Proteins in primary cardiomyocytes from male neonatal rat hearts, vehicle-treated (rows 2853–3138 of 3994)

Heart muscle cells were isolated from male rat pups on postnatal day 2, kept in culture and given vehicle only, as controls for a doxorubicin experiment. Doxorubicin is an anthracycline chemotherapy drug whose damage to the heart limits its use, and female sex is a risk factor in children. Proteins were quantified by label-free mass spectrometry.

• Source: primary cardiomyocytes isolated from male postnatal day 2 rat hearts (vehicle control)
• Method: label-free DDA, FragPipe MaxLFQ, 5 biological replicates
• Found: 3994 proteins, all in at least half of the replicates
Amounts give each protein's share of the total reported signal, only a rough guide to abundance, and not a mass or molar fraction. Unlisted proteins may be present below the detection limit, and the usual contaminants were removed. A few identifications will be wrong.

• Zc3h18, Conserved nuclear protein Nhn1, isoform CRA_a [A6IZR4] [27 ppm]
• Ppp3cb, Serine/threonine-protein phosphatase [A6KKN8] [27 ppm, seen in 4 of 5]
• Pecr, Peroxisomal trans-2-enoyl-CoA reductase [A6KFH7] [27 ppm]
• Ptprk, Receptor-type tyrosine-protein phosphatase kappa [A6JPF0] [27 ppm, seen in 4 of 5]
• Pla2g7, Platelet-activating factor acetylhydrolase [A6JJ34] [27 ppm, seen in 4 of 5]
• Ptbp2, Polypyrimidine tract-binding protein 2 [A6HVC5] [27 ppm]
• Gmfg, Glia maturation factor [A6J9J2] [27 ppm]
• Gclc, Glutamate--cysteine ligase [A6I1G6] [27 ppm]
• Cd63, Tetraspanin [A6KSK3] [27 ppm, seen in 4 of 5]
• Esyt2, Extended synaptotagmin-2 [A6KDL4] [27 ppm]
• Nsdhl, Sterol-4-alpha-carboxylate 3-dehydrogenase, decarboxylating [A6KSY6] [27 ppm, seen in 3 of 5]
• Cul3, Cullin-3 [A6JW85] [27 ppm]
• rCG_46680, RCG46680, isoform CRA_b [A6IY09] [27 ppm]
• Glul, Glutamine synthetase [A6ICW8] [27 ppm, seen in 4 of 5]
• Faf1, FAS-associated factor 1 [A6JYZ8] [26 ppm]
• Ykt6, Synaptobrevin homolog YKT6 [A6IKR3] [26 ppm, seen in 4 of 5]
• Atp13a1, Endoplasmic reticulum transmembrane helix translocase [A6KAB6] [26 ppm, seen in 4 of 5]
• Mcrip2, RCG32910, isoform CRA_b [A6HD70] [26 ppm]
• Glmp, Glycosylated lysosomal membrane protein [A6J663] [26 ppm, seen in 3 of 5]
• Mrpl15, Large ribosomal subunit protein uL15m [A6JFJ5] [26 ppm, seen in 4 of 5]
• Chmp2b, Similar to CGI-84 protein (Predicted) [A6K4X0] [26 ppm, seen in 4 of 5]
• Myo1d, Myosin ID, isoform CRA_a [A6HHC1] [26 ppm, seen in 4 of 5]
• P3h4, Endoplasmic reticulum protein SC65 [Q64375] [26 ppm, seen in 4 of 5]
• Nup155, Nuclear pore complex protein Nup155 [A6KGH5] [26 ppm]
• Adam10, Disintegrin and metalloproteinase domain-containing protein 10 [Q10743] [26 ppm, seen in 4 of 5]
• Shisa4, Transmembrane protein 58 (Predicted) [A0A8I5ZNJ8] [26 ppm, seen in 3 of 5]
• Scrn3, Secernin 3, isoform CRA_a [A6HM88] [26 ppm]
• Gmpr2, GMP reductase [A6KH36] [26 ppm, seen in 4 of 5]
• B4galt1, Beta-1,4-galactosyltransferase [A6IIS4] [26 ppm, seen in 4 of 5]
• Gstz1, Maleylacetoacetate isomerase [P57113] [26 ppm]
• Polr2b, DNA-directed RNA polymerase subunit beta [A6JCV0] [26 ppm]
• Commd1, COMM domain-containing protein 1 [B0BNB1] [26 ppm]
• Add1, Alpha-adducin [A6IK25] [26 ppm]
• Mcc, Similar to Colorectal mutant cancer protein (MCC protein) (Predicted), isoform CRA_a [A6KUB9] [26 ppm]
• Rfc2, Replication factor C subunit 2 [A6J0I4] [26 ppm, seen in 4 of 5]
• RGD1311331_predicted, HCLS1-binding protein 3 [A6HAL7] [26 ppm, seen in 4 of 5]
• Ncoa5, Nuclear receptor coactivator 5 [A6JXD4] [26 ppm, seen in 4 of 5]
• Ndufaf5, Similar to dJ842G6.1.1 (Novel protein) (Predicted), isoform CRA_a [A6HQM0] [26 ppm]
• Pter, N-acetyltaurine hydrolase [A6JM34] [26 ppm]
• Fdx2, Ferredoxin-2, mitochondrial [A6JNN6] [26 ppm, seen in 4 of 5]
• Arih2, E3 ubiquitin-protein ligase ARIH2 [A6I373] [26 ppm, seen in 4 of 5]
• Rere, Arginine-glutamic acid dipeptide repeats protein [A6IUD6] [26 ppm, seen in 3 of 5]
• Mif4gd, MIF4G domain-containing protein [A6HKP3] [26 ppm]
• Tbce, Tubulin-specific chaperone E [A6K9D0] [26 ppm]
• Arhgap17, Rho GTPase-activating protein 17 [A6I8Z5] [26 ppm]
• Mtif3, Translation initiation factor IF-3, mitochondrial [A6K1B3] [26 ppm]
• rCG_44275, RCG44275 [A6KDE4] [26 ppm]
• rCG_58807, RCG58807, isoform CRA_a [A6JLH2] [26 ppm, seen in 3 of 5]
• Rad21, RAD21 homolog (S. pombe) [A0A8I6ANZ0] [26 ppm]
• Cdc42ep4, CDC42 effector protein (Rho GTPase binding) 4 (Predicted), isoform CRA_a [A0A8I5Y758] [26 ppm]
• Ttll12_predicted, Tubulin tyrosine ligase-like family, member 12 (Predicted) [A6HTA1] [26 ppm, seen in 4 of 5]
• Fadd, FAS-associated death domain protein [M0R9V8] [26 ppm]
• Stx5, Syntaxin-5 [A6HZT3] [26 ppm]
• Tm9sf2, Transmembrane 9 superfamily member [A6HUL2] [26 ppm]
• Ndel1, Nuclear distribution protein nudE-like 1 [A6HFL2] [26 ppm]
• Pdpr, Pyruvate dehydrogenase phosphatase regulatory subunit, mitochondrial [A6IZ83] [26 ppm]
• Bud31, Protein BUD31 homolog [A6K1F5] [26 ppm]
• Nid2, Nidogen-2 [B5DFC9] [25 ppm, seen in 3 of 5]
• Tmf1, RCG56136, isoform CRA_a [A6IBF4] [25 ppm, seen in 4 of 5]
• LOC501110, Similar to Glutathione S-transferase A1 (GTH1) (HA subunit 1) (GST-epsilon) (GSTA1-1) (GST class-alpha) [A6JJ98] [25 ppm, seen in 4 of 5]
• RGD1305387, Hydroxysteroid dehydrogenase-like protein 2 [A6KDW8] [25 ppm, seen in 3 of 5]
• Dera, Deoxyribose-phosphate aldolase [A6IMK8] [25 ppm, seen in 4 of 5]
• Psmf1, Proteasome inhibitor PI31 subunit [A6KHK5] [25 ppm]
• Ptgfrn, Prostaglandin F2 receptor negative regulator [A6K3H3] [25 ppm, seen in 4 of 5]
• Synrg, Synergin gamma [A6HHJ7] [25 ppm]
• Ube2f, E2 NEDD8-conjugating enzyme [A6JQQ2] [25 ppm]
• Drg2, Developmentally-regulated GTP-binding protein 2 [A6HF46] [25 ppm]
• Use1, Vesicle transport protein USE1 [A6K9S0] [25 ppm]
• RGD1564216_predicted, Similar to Myoferlin (Fer-1 like protein 3) (Predicted) [A6I174] [25 ppm]
• Stbd1, Starch-binding domain-containing protein 1 [A6KK65] [25 ppm, seen in 4 of 5]
• Cnot3_predicted, CCR4-NOT transcription complex subunit 3 [A6KS25] [25 ppm, seen in 4 of 5]
• Stxbp3, Syntaxin binding protein 3, isoform CRA_a [F7EZS9] [25 ppm]
• Atpaf2, ATP synthase mitochondrial F1 complex assembly factor 2 [A6HF39] [25 ppm, seen in 4 of 5]
• Gab1, Growth factor receptor bound protein 2-associated protein 1 (Predicted), isoform CRA_a [A6IYG9] [25 ppm, seen in 4 of 5]
• Ppat, Amidophosphoribosyltransferase [A6JCX0] [25 ppm]
• Bsdc1, Similar to RIKEN cDNA 1110063F24 (Predicted) [A6ISI9] [25 ppm]
• LOC361100, DNA topoisomerase 2 [A6K046] [25 ppm]
• Arhgef2, Rho guanine nucleotide exchange factor 2 [A6J694] [25 ppm]
• Rbm27_predicted, RNA binding motif protein 27 (Predicted), isoform CRA_c [A6J3K0] [25 ppm]
• Commd7, COMM domain containing 7 [Q499V0] [25 ppm]
• Cgref1, Cell growth regulator with EF hand domain protein 1 [A6HAA6] [25 ppm, seen in 4 of 5]
• Dnaja4, DnaJ (Hsp40) homolog, subfamily A, member 4 [A6J4M5] [25 ppm]
• Efcab14, Similar to RIKEN cDNA 4732418C07 (Predicted) [A6JZ45] [25 ppm, seen in 4 of 5]
• Gid8, BWK-1 [A0A8I6AEK9] [25 ppm, seen in 4 of 5]
• Setd3, Actin-histidine N-methyltransferase [G3V6U9] [25 ppm]
• rCG_39117, NEDD8-activating enzyme E1 regulatory subunit [A6JXV3] [25 ppm]
• St3gal2, CMP-N-acetylneuraminate-beta-galactosamide-alpha-2,3-sialyltransferase 2 [A6IZ75] [25 ppm]
• Cnot7, poly(A)-specific ribonuclease [F7F9V0] [25 ppm]
• RGD1311484, FAM234A/B beta-propeller domain-containing protein [A6HD98] [25 ppm, seen in 4 of 5]
• Rabggta, Geranylgeranyl transferase type-2 subunit alpha [A6KH43] [25 ppm]
• RGD1309696_predicted, Similar to KIAA2019 protein (Predicted) [A6KBW4] [25 ppm, seen in 4 of 5]
• Cx3cl1, Chemokine (C-X3-C motif) ligand 1 [F7EX30] [25 ppm]
• Adi1, Acireductone dioxygenase [A6HB14] [25 ppm]
• Lancl1, Glutathione S-transferase LANCL1 [A6KFE1] [25 ppm, seen in 4 of 5]
• Hspbp1, Hsp70-binding protein 1 [A6KNM8] [25 ppm, seen in 4 of 5]
• Rasa1, Ras GTPase-activating protein 1 [A6I4L9] [25 ppm, seen in 4 of 5]
• Ddx23, Probable ATP-dependent RNA helicase DDX23 [A6KC96] [25 ppm]
• Saraf, Store-operated calcium entry-associated regulatory factor [A6IVP3] [25 ppm, seen in 4 of 5]
• Gstt2, Glutathione S-transferase theta-2 [B6DYQ9] [25 ppm, seen in 4 of 5]
• rCG_53646, RCG53646 [A6J8B1] [25 ppm]
• LOC312863, Similar to RIKEN cDNA 1810060J02 [A6IN46] [25 ppm]
• Commd5, COMM domain-containing protein 5 [A6HSE1] [25 ppm]
• Rbm42, RNA-binding protein 42 [Q6AXT7] [25 ppm, seen in 4 of 5]
• Mcu, Calcium uniporter protein [A6K3V1] [25 ppm]
• Mrps5, Small ribosomal subunit protein uS5m [A6HQ22] [25 ppm, seen in 4 of 5]
• Coro6, Coronin [A6HGX6] [25 ppm, seen in 3 of 5]
• Kirrel1, Kin of IRRE-like protein 1 [A6J601] [25 ppm]
• Trmt10c, tRNA methyltransferase 10 homolog C [A6IQQ0] [25 ppm, seen in 4 of 5]
• Poldip3, Polymerase delta-interacting protein 3 [A6HT84] [25 ppm, seen in 4 of 5]
• Clpb, Mitochondrial disaggregase [Q6IRH7] [24 ppm, seen in 4 of 5]
• Rtf1_predicted, RNA polymerase-associated protein RTF1 homolog [A6HPH1] [24 ppm, seen in 4 of 5]
• rCG_51824, Ubiquitin carboxyl-terminal hydrolase [A6K2X9] [24 ppm, seen in 3 of 5]
• Mrpl2, Large ribosomal subunit protein uL2m [A6JIP7] [24 ppm, seen in 3 of 5]
• Atxn2_predicted, Ataxin 2 (Predicted) [A6J1C9] [24 ppm, seen in 4 of 5]
• Cemip2, hyaluronoglucosaminidase [A6I0M8] [24 ppm]
• Mrpl52_predicted, Large ribosomal subunit protein mL52 [A6KGT8] [24 ppm, seen in 3 of 5]
• Ascc2, Similar to ASC-1 complex subunit P100 (Predicted) [A6IKH1] [24 ppm]
• Sap30bp, SAP30 binding protein [F7FPJ9] [24 ppm, seen in 4 of 5]
• Ccdc9, RCG53571, isoform CRA_b [A6J8A3] [24 ppm, seen in 4 of 5]
• Gnai3, Guanine nucleotide binding protein, alpha inhibiting 3, isoform CRA_a [A6HUY0] [24 ppm]
• Metap1d, Methionine aminopeptidase [A6HM49] [24 ppm]
• Os-9, Endoplasmic reticulum lectin [A6HQS5] [24 ppm]
• rCG_46526, Rab3 GTPase-activating protein catalytic subunit [A6IBW4] [24 ppm, seen in 4 of 5]
• Cand2, Cullin-associated and neddylation-dissociated 2 (Putative), isoform CRA_c [A6IKZ4] [24 ppm]
• Phax, Phosphorylated adapter RNA export protein [A6IX63] [24 ppm]
• Fbxo30, F-box only protein 30 [A6JP44] [24 ppm]
• Txnrd2, thioredoxin-disulfide reductase [A6JSG3] [24 ppm]
• Dmac2l, Mitochondrial ATP synthase regulatory component factor B, isoform CRA_a [A6HBX3] [24 ppm]
• Map1s, BPY2 interacting protein 1 (Predicted), isoform CRA_b [B5DFH2] [24 ppm]
• rCG_33781, RCG33781, isoform CRA_a [A6HI76] [24 ppm, seen in 4 of 5]
• Slc38a2, Sodium-coupled neutral amino acid symporter 2 [A6KC25] [24 ppm, seen in 3 of 5]
• Elp1, Elongator complex protein 1 [A6KDR5] [24 ppm]
• Cd200, Cd200 antigen, isoform CRA_a [A6IQY8] [24 ppm, seen in 3 of 5]
• Cstf1, Cleavage stimulation factor subunit 1 [A6KKX0] [24 ppm, seen in 4 of 5]
• Nup35, Nucleoporin NUP53 [A6HMN5] [24 ppm, seen in 4 of 5]
• Retreg3, Reticulophagy regulator 3 [A6HJ86] [24 ppm]
• Lsm2, U6 snRNA-associated Sm-like protein LSm2 [A6KTP6] [24 ppm, seen in 4 of 5]
• Snx7, RCG28719 [Q66H41] [24 ppm, seen in 4 of 5]
• Psen2, Presenilin [A6JGG7] [24 ppm, seen in 4 of 5]
• Rbm6, Similar to Rbm6 protein (Predicted) [A6I311] [24 ppm]
• Smarca4, SWI/SNF related, matrix associated, actin dependent regulator of chromatin, subfamily a, member 4, isoform CRA_a [A6JNT8] [24 ppm]
• rCG_53036, Sorting nexin-4 [A6IRL5] [24 ppm]
• Nt5c2, Cytosolic purine 5'-nucleotidase [A6JHP1] [24 ppm]
• C8h11orf54, Similar to RIKEN cDNA 4931406C07, isoform CRA_b [A6JNB5] [24 ppm]
• Nek7, Serine/threonine-protein kinase Nek7 [D3ZBE5] [24 ppm]
• Nfkb1, Nuclear factor NF-kappa-B p105 subunit [A6HVY5] [24 ppm]
• rCG_19928, RCG19928 [A6KTD4] [24 ppm, seen in 4 of 5]
• Pdp1, [Pyruvate dehydrogenase [acetyl-transferring]]-phosphatase 1, mitochondrial [A0A0G2JY56] [24 ppm]
• rCG_45729, RCG45729 [A6JT49] [24 ppm, seen in 4 of 5]
• Nek9, Serine/threonine-protein kinase Nek9 [A6JE24] [24 ppm]
• Acox1, Acyl-coenzyme A oxidase [A6HKU7] [23 ppm, seen in 4 of 5]
• Nudt1, Oxidized purine nucleoside triphosphate hydrolase [A6K1T0] [23 ppm, seen in 4 of 5]
• Ro60, RNA-binding protein RO60 [A6ICP3] [23 ppm, seen in 4 of 5]
• Tox4, TOX high mobility group box family member 4 [F7EPW2] [23 ppm, seen in 4 of 5]
• Gbf1, Golgi-specific brefeldin A-resistance guanine nucleotide exchange factor 1 [A6JHL5] [23 ppm, seen in 4 of 5]
• rCG_24130, RCG24130, isoform CRA_a [A6KAH8] [23 ppm, seen in 4 of 5]
• Cdc123, Translation initiation factor eIF2 assembly protein [A6JLY4] [23 ppm, seen in 4 of 5]
• Msrb2, Peptide-methionine (R)-S-oxide reductase [A6JMA1] [23 ppm, seen in 4 of 5]
• rCG_46625, Isochorismatase domain-containing protein 1 [A6IX93] [23 ppm, seen in 3 of 5]
• rCG_58255, RCG58255 [A6J523] [23 ppm, seen in 4 of 5]
• Ppme1, Protein phosphatase methylesterase 1 [A6I6M6] [23 ppm, seen in 4 of 5]
• Arhgap18, Rho GTPase-activating protein 18 [A6JPF6] [23 ppm]
• Mogs, Mannosyl-oligosaccharide glucosidase [A6IAK3] [23 ppm]
• Ptpn23, Protein tyrosine phosphatase, non-receptor type 23 [A6I3E2] [23 ppm]
• Gng2, Guanine nucleotide-binding protein subunit gamma [A6KKL4] [23 ppm, seen in 4 of 5]
• rCG_43522, DNA replication licensing factor MCM3 [A6JJ83] [23 ppm]
• rCG_50939, RCG50939, isoform CRA_a [A6KIZ4] [23 ppm]
• Dpysl4, Dihydropyrimidinase-related protein 4 [A6HXA5] [23 ppm, seen in 3 of 5]
• Washc3, WASH complex subunit 3 [A6IFN5] [23 ppm, seen in 3 of 5]
• Mta2, Metastasis-associated gene family, member 2 [B2GV01] [23 ppm]
• rCG_46887, RCG46887 [A6IXC2] [23 ppm]
• Vps37b, Vacuolar protein sorting 37B (Yeast) (Predicted), isoform CRA_b [A6J118] [23 ppm]
• P4ha2_predicted, Procollagen-proline, 2-oxoglutarate 4-dioxygenase (Proline 4-hydroxylase), alpha II polypeptide (Predicted), isoform CRA_d [A6HEG9] [23 ppm, seen in 3 of 5]
• Csnk1d, non-specific serine/threonine protein kinase [A6HLL8] [23 ppm, seen in 4 of 5]
• Pde2a, Phosphodiesterase [A6I6U9] [23 ppm, seen in 4 of 5]
• Mbd3, Methyl-CpG binding domain protein 3 (Predicted), isoform CRA_a [A6K8L1] [23 ppm, seen in 4 of 5]
• RGD1310139_predicted, non-specific serine/threonine protein kinase [A6I5D8] [23 ppm, seen in 3 of 5]
• rCG_57864, RCG57864 [A6J5F8] [23 ppm]
• Strn4_predicted, Striatin, calmodulin binding protein 4 (Predicted), isoform CRA_a [A6J8D0] [23 ppm]
• Map2k3, mitogen-activated protein kinase kinase [B1H230] [23 ppm]
• Rab4b, Ras-related protein Rab-4 [A6J9B4] [23 ppm, seen in 4 of 5]
• Rrm2, Ribonucleoside-diphosphate reductase subunit M2 [A6HAY1] [23 ppm, seen in 4 of 5]
• Rragc, Ras-related GTP-binding protein [A6IS39] [23 ppm]
• Cyria, Uncharacterized protein RGD1305961_predicted [A0A0G2JTE1] [23 ppm]
• rCG_28553, RCG28553, isoform CRA_c [A6HVG0] [23 ppm, seen in 4 of 5]
• Zc3h11a, Zinc-finger CCCH domain-containing protein [A6IC84] [23 ppm]
• Sart3, Squamous cell carcinoma antigen recognized by T-cells 3 [A6J227] [23 ppm]
• Tmem201, RCG30892 [A6IUC1] [23 ppm, seen in 4 of 5]
• Gorasp1, Gorasp1 protein [F7ERK9] [23 ppm]
• Clybl, Citrate lyase beta like [A6HUL3] [23 ppm]
• Snx27, Sorting nexin-27 [A6K2S0] [23 ppm]
• Maff, V-maf musculoaponeurotic fibrosarcoma oncogene family, protein F (Avian) (Predicted) [A6HSR5] [23 ppm, seen in 4 of 5]
• RGD1564316_predicted, Similar to scavenger receptor type A SR-A (Predicted) [A6JPW3] [23 ppm, seen in 3 of 5]
• Tmtc3, Protein O-mannosyl-transferase TMTC3 [A6IG92] [23 ppm]
• Aven, Apoptosis, caspase activation inhibitor (Predicted), isoform CRA_a [A6HP55] [23 ppm, seen in 4 of 5]
• Rab32, Ras-related protein Rab [A6JP36] [23 ppm, seen in 3 of 5]
• rCG_27663, RCG27663, isoform CRA_a [A6KBL9] [23 ppm, seen in 4 of 5]
• Ncbp2as2, RCG63619 [A6IRV0] [23 ppm]
• rCG_42049, RCG42049 [A6JUJ8] [23 ppm, seen in 3 of 5]
• Filip1, RCG25966, isoform CRA_a [A6I1M6] [23 ppm]
• Pde4dip, RCG51764, isoform CRA_a [A6K3C1] [23 ppm, seen in 4 of 5]
• Nav1, Neuron navigator 1 [A6ICF5] [23 ppm, seen in 3 of 5]
• Ciao1, Probable cytosolic iron-sulfur protein assembly protein CIAO1 [A6HQ07] [23 ppm, seen in 3 of 5]
• Mrpl14, Large ribosomal subunit protein uL14m [A6JIW8] [23 ppm, seen in 4 of 5]
• Acsl3, long-chain-fatty-acid--CoA ligase [A6JW67] [22 ppm]
• Clec10a, Macrophage galactose N-acetyl-galactosamine specific lectin 1, isoform CRA_a [F7EKK3] [22 ppm, seen in 3 of 5]
• Prkacb, cAMP-dependent protein kinase catalytic subunit beta [A6HWE9] [22 ppm, seen in 4 of 5]
• Cdc42bpb, Serine/threonine-protein kinase MRCK beta [A6KBQ3] [22 ppm, seen in 4 of 5]
• rCG_24356, RCG24356, isoform CRA_a [A6K537] [22 ppm, seen in 4 of 5]
• Exosc8, Exosome complex component RRP43 [A6JVC8] [22 ppm, seen in 4 of 5]
• Hdac1, Histone deacetylase [A6ISJ4] [22 ppm, seen in 3 of 5]
• Apip, Methylthioribulose-1-phosphate dehydratase [A6HNQ5] [22 ppm, seen in 3 of 5]
• Mrpl45, Large ribosomal subunit protein mL45 [A6HIJ8] [22 ppm, seen in 4 of 5]
• Thtpa, Thiamine-triphosphatase [A6KGY7] [22 ppm, seen in 4 of 5]
• Triap1, RCG21156 [A6J1U8] [22 ppm, seen in 4 of 5]
• Actbl2, Similar to cytoplasmic beta-actin (Predicted) [A6I5M8] [22 ppm, seen in 3 of 5]
• Mical2, F-actin monooxygenase [A6I861] [22 ppm, seen in 4 of 5]
• Echdc2, Enoyl Coenzyme A hydratase domain containing 2 (Predicted), isoform CRA_a [A6JYU2] [22 ppm, seen in 4 of 5]
• Ddx25, RNA helicase [A6JYK8] [22 ppm, seen in 3 of 5]
• Coq4, Ubiquinone biosynthesis protein COQ4 homolog, mitochondrial [A6JTS3] [22 ppm]
• Fkbp15, peptidylprolyl isomerase [A6J7T8] [22 ppm, seen in 4 of 5]
• Naa12, N-terminal amino-acid N(alpha)-acetyltransferase NatA [A6K5G7] [22 ppm, seen in 3 of 5]
• Mrpl18, Large ribosomal subunit protein uL18m [F7FA85] [22 ppm, seen in 4 of 5]
• Timm29, Uncharacterized protein RGD1309188_predicted [A6JNT6] [22 ppm]
• Med4, Mediator of RNA polymerase II transcription subunit 4 [A6HTQ7] [22 ppm]
• Mapt, Microtubule-associated protein [A0A8K1WHA3] [22 ppm]
• Vac14, Protein VAC14 homolog [A6IZ63] [22 ppm]
• Arsa, Arylsulfatase A [F7FF93] [22 ppm]
• rCG_32597, RCG32597 [A6HFS7] [22 ppm, seen in 3 of 5]
• Eif2b3, Translation initiation factor eIF2B subunit gamma [A6JZB6] [22 ppm, seen in 4 of 5]
• Mapkapk3, non-specific serine/threonine protein kinase [A6I2W4] [22 ppm, seen in 3 of 5]
• Fam20b, FAM20 C-terminal domain-containing protein [A6ID16] [22 ppm]
• B3gat3, Galactosylgalactosylxylosylprotein 3-beta-glucuronosyltransferase [B5DEK9] [22 ppm]
• Abcd3, ATP-binding cassette, sub-family D (ALD), member 3, isoform CRA_a [A6HVF5] [22 ppm, seen in 4 of 5]
• Prcc, Papillary renal cell carcinoma (Translocation-associated) (Predicted) [A0A9K3Y8G4] [22 ppm]
• Ccdc12, Coiled-coil domain containing 12 (Predicted), isoform CRA_a [A6I3G1] [22 ppm, seen in 3 of 5]
• Acaca, Acetyl-CoA carboxylase 1 [A6HHK5] [22 ppm]
• Asph_predicted, Aspartyl/asparaginyl beta-hydroxylase [A6JFR0] [22 ppm, seen in 3 of 5]
• rCG_21100, acetyl-CoA carboxylase [A6J207] [22 ppm]
• Higd2a, HIG1 domain family, member 2A [F7FGX2] [22 ppm, seen in 4 of 5]
• Ankfy1, Rabankyrin-5 [A6HGG6] [22 ppm]
• Xrn2, 5'-3' exoribonuclease [A6K799] [22 ppm, seen in 3 of 5]
• Mcm2_predicted, DNA replication licensing factor MCM2 [A6IB53] [22 ppm]
• Brcc3, Lys-63-specific deubiquitinase BRCC36 [B2RYM5] [22 ppm, seen in 3 of 5]
• Fnbp4, Formin-binding protein 4 [A6HN70] [22 ppm, seen in 4 of 5]
• Acsl4, long-chain-fatty-acid--CoA ligase [A6KG71] [22 ppm, seen in 3 of 5]
• L2hgdh, L-2-hydroxyglutarate dehydrogenase, mitochondrial [A6HBX1] [22 ppm]
• Pet100, RCG58941, isoform CRA_a [A6KQ16] [22 ppm]
• Nudcd1, NudC domain-containing protein 1 [A0A9K3Y8F7] [22 ppm]
• Yy1, Transcription factor YY2 [A6KBH3] [22 ppm, seen in 4 of 5]
• Commd10, COMM domain containing 10 [F7ERY3] [22 ppm, seen in 4 of 5]
• Sltm, SAFB-like transcription modulator [A6KES8] [21 ppm, seen in 4 of 5]
• Bet1l, BET1-like protein [A6HXK9] [21 ppm, seen in 3 of 5]
• Ripk2, Receptor-interacting serine/threonine-protein kinase 2 [A6IIB5] [21 ppm]
• Cdc37l1, Hsp90 co-chaperone Cdc37-like 1 [A6I0U9] [21 ppm, seen in 4 of 5]
• Naa25, N-alpha-acetyltransferase 25, NatB auxiliary subunit [A6J1F1] [21 ppm, seen in 4 of 5]
• Zcchc8, Zinc finger CCHC domain-containing protein 8 [A6J135] [21 ppm]
• Ipo9, Importin 9 (Predicted) [A6ICF3] [21 ppm, seen in 4 of 5]
• Srxn1, Sulfiredoxin-1 [A6KHM1] [21 ppm, seen in 4 of 5]
• Cdk1, Cell division cycle 2 homolog A (S. pombe) [A6JKT2] [21 ppm, seen in 4 of 5]
• Npuk68, Zinc finger CCCH domain-containing protein 14 [A6JEE9] [21 ppm]
• Ube2q2l, Ubiquitin-conjugating enzyme E2 Q2 [A6JZZ5] [21 ppm]
• Cers2, Longevity assurance homolog 2 (S. cerevisiae) [A6K2Y5] [21 ppm, seen in 4 of 5]
• Nosip, Nitric oxide synthase-interacting protein [A6JAW4] [21 ppm, seen in 4 of 5]
• RGD1304762, Protein IWS1 homolog [A6J2Q0] [21 ppm]
• Ubxn7, UBX domain-containing protein 7 [A6IRS3] [21 ppm]
• Pds5a, Similar to KIAA0648 protein (Predicted) [A6JDD2] [21 ppm]
• Aatf, Apoptosis antagonizing transcription factor, isoform CRA_a [A6HHK8] [21 ppm]
• Nudt19, Acyl-coenzyme A diphosphatase NUDT19 [A6JAB7] [21 ppm]
• Dkc1, Dyskeratosis congenita 1, dyskerin, isoform CRA_a [A6KRP5] [21 ppm]
• RGD1308772_predicted, Similar to KIAA0564 protein (Predicted) [A6HTY2] [21 ppm, seen in 4 of 5]
• Pals2, MAGUK p55 subfamily member 2 [A6K0L7] [21 ppm, seen in 4 of 5]
• Nudt3, Nudix (Nucleotide diphosphate linked moiety X)-type motif 3 [A6JJM7] [21 ppm, seen in 4 of 5]
• Kidins220, Kinase D-interacting substrate of 220 kDa [A6HAY7] [21 ppm]
• Pcdh7, Protocadherin 7, isoform CRA_b [Q68HB5] [21 ppm]
• Fcer1g, High affinity immunoglobulin epsilon receptor subunit gamma [B1H251] [21 ppm]
• Grb10, Growth factor receptor-bound protein 10 [P0CE43] [21 ppm, seen in 4 of 5]
• Nelfe, Negative elongation factor E [Q6AXP2] [21 ppm]
• Wdr5, RCG45861, isoform CRA_a [A6JTL5] [21 ppm, seen in 4 of 5]
• Taf10, Transcription initiation factor TFIID subunit 10 [F7EYT0] [21 ppm]
• Akap8l, A kinase (PRKA) anchor protein 8-like [A0A9K3Y6N0] [21 ppm]
• Bles03, UPF0696 protein C11orf68 homolog [Q566Q8] [21 ppm]
• rCG_44606, Creatine kinase S-type, mitochondrial [A6I4Q1] [21 ppm, seen in 4 of 5]
• Slc25a22, Mitochondrial glutamate carrier 1 [A0A0G2K5L2] [20 ppm, seen in 4 of 5]
• Rab13, Ras-related protein Rab-13 [A6J6K8] [20 ppm, seen in 3 of 5]
• Fmc1, Protein FMC1 homolog [A6IES4] [20 ppm, seen in 3 of 5]